Homo sapiens PKHD1L1 (Fibrocystin-L) [Q86WI1]

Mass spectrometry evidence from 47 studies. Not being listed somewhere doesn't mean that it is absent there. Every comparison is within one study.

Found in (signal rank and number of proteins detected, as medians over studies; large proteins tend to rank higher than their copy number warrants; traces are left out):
  uterine fluid: rank 110 of 2400 (1 study)
  platelets: rank 540 of 3300 (6 studies, 430 to 1000)
  OCI-AML3 cells: rank 720 of 4100 (1 study)
  blood platelets: rank 690 of 2600 (4 studies, 140 to 1300)
  blood serum: rank 350 of 520 (1 study)
  thyroid: rank 700 of 1900 (3 studies, 690 to 1500)
  lymph node: rank 730 of 2000 (1 study)
  endometrium: rank 1100 of 4000 (1 study)
  olfactory bulb: rank 1200 of 2700 (1 study)
  dermal microvascular endothelial cells: rank 2100 of 6500 (1 study)
  medulloblastoma: rank 2600 of 8200 (1 study)
  medulloblastoma tumor: rank 2600 of 8300 (1 study)
  choroid plexus organoids: rank 2500 of 6300 (1 study)
  A431/CCKBR cells: rank 2100 of 3500 (1 study)
  thyroid gland: rank 2200 of 4100 (2 studies, 1800 to 2700)
  T-REx-293 cells: rank 2700 of 5200 (1 study)
  peripheral blood mononuclear cells: rank 3000 of 6300 (3 studies, 900 to 4100)
  ovarian tumor: rank 3300 of 6800 (2 studies, 2100 to 4500)
  liver endothelial cells: rank 3900 of 8400 (1 study)
  kidney endothelial cells: rank 4600 of 8500 (1 study)
  lung endothelial cells: rank 4700 of 8500 (1 study)
  brain endothelial cells: rank 4800 of 8500 (1 study)
  prostate cancer cells: rank 4900 of 8400 (2 studies, 3400 to 6500)
  blood outgrowth endothelial cells: rank 5000 of 8300 (1 study)
  HUVEC: rank 5100 of 8500 (1 study)
  aortic endothelial cells: rank 5200 of 8600 (1 study)
  valve interstitial cells: rank 4900 of 7600 (1 study)
  cardiac endothelial cells: rank 5600 of 8400 (1 study)

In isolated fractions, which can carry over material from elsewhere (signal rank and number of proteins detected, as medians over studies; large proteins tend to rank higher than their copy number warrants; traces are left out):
  leukocyte- and platelet-rich fibrin, culture medium: rank 180 of 900 (1 study)
  blood serum, depleted of abundant proteins: rank 300 of 1100 (1 study)
  platelets, secretome: rank 510 of 1900 (1 study)
  blood plasma, depleted of abundant proteins: rank 650 of 2600 (4 studies, 260 to 1300)

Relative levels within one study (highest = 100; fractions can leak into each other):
  thyroid cancer cells 100, kidney cancer cell lines 88, liver cancer cell lines 81, urinary tract cancer cells 74, down to pleura cancer cell lines 35

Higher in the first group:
  extracellular vesicles isolated from human amniotic fluid; term vs second trimester gestation: 4.1x (n=6)
  cultured human cells; FBL knockdown vs scrambled control, 48 h: 1.4x (n=3)
  cultured human cells; FBL knockdown vs scrambled control, 96 h: 1.3x (n=3)
  human WaGa Merkel cell carcinoma cells; TA shRNA knockdown vs no knockdown, both with doxycycline for 9 days: 1.5x (n=3)

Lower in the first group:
  large extracellular vesicles isolated from blood plasma of healthy adults; 7 days storage vs immediate processing, citrate tube: 16x (n=3)
  high-abundance-protein-depleted serum from adult humans; COVID-19 patients vs healthy controls: 1.7x (n=7)

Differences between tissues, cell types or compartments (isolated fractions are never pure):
  Homo sapiens blood plasma; extracellular vesicles vs neat plasma: 2.2x higher (n=2, technical repeats)

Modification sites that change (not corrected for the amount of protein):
  T3244 phosphorylation (Q86WI1): human RPE-1 retinal pigment epithelial cells; DYRK1A(WT)-SFB overexpression vs parental: 2.8x higher (n=4)
  T3244 phosphorylation (Q86WI1): human RPE-1 retinal pigment epithelial cells; kinase-dead DYRK1A(K188R)-SFB vs wild-type DYRK1A-SFB overexpression: 4.6x lower (n=4)